== Phosphosite changes after short stimulation of naive splenic CD8+ T cells from Taok3 kinase-dead mice ==

Naive CD8+ T cells (CD62L+ CD44low) were FACS-sorted from the spleens of mice carrying a kinase-dead knock-in of Taok3. The mutation changes lysine 53 to alanine in what is predicted to be the catalytic site. The cells were either left unstimulated or briefly stimulated, and phosphopeptides were enriched by Ti-IMAC and measured label-free. TAOK3 is a Ste20-family kinase that helps keep naive CD8+ T cells quiescent and tunes their sensitivity to T cell receptor signals.

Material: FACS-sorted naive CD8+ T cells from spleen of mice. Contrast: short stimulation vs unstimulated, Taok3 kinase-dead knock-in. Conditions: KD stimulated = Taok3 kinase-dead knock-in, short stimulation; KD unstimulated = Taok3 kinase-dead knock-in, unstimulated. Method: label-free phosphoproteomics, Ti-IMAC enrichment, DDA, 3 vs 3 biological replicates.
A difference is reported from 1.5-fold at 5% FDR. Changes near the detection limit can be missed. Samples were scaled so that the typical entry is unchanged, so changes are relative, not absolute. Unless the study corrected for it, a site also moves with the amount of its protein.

Of 332 phosphorylation sites compared, 2 were higher and 7 lower in “KD stimulated” than in “KD unstimulated”.

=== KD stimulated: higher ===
{"symbol": "Ppm1g", "site": "S524", "accession": "Q61074", "description": "Protein phosphatase 1G", "fold": "4.9×"}
{"symbol": "Tagln2", "site": "S163", "accession": "Q9WVA4", "description": "Transgelin-2", "fold": "2.9×"}

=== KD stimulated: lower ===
{"gene": "Slain2", "site": "S392", "protein id": "Q8CI08", "protein name": "SLAIN motif-containing protein 2", "fold": "5.6×"}
{"gene": "Rbm17", "site": "S169", "protein id": "Q8JZX4", "protein name": "Splicing factor 45", "fold": "4.9×"}
{"gene": "Wipf1", "site": "S330", "protein id": "Q8K1I7", "protein name": "WAS/WASL-interacting protein family member 1", "fold": "4.4×"}
{"gene": "Itsn2", "site": "S843", "protein id": "Q9Z0R6", "protein name": "Intersectin-2", "fold": "4.1×"}
{"gene": "Vim", "site": "S39", "protein id": "P20152", "protein name": "Vimentin", "fold": "4.1×"}
{"gene": "Sec22b", "site": "S137", "protein id": "O08547", "protein name": "Vesicle-trafficking protein SEC22b", "fold": "4×"}
{"gene": "Itsn2", "site": "S838", "protein id": "Q9Z0R6", "protein name": "Intersectin-2", "fold": "3.2×"}

Several of the sites that change belong to proteins of the cytoskeleton and endocytosis: WIPF1, two neighbouring sites on intersectin-2, transgelin-2 and vimentin. Both arms of this comparison carry the kinase-dead allele, so it describes the response to stimulation in TAOK3-inactive cells, not the effect of TAOK3 itself. The study does not state the nature or length of the short stimulation.